Sus scrofa ZWILCH, Protein zwilch [A0A287BRV4]

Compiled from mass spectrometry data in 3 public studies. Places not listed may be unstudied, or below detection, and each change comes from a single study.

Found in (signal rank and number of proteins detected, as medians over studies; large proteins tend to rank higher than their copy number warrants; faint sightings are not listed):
- oocytes [#810 of 1700 (1 study)]
- anterior pituitary cells [#3300 of 6400 (1 study)]
- pancreatic ductal organoids [#4700 of 8300 (1 study)]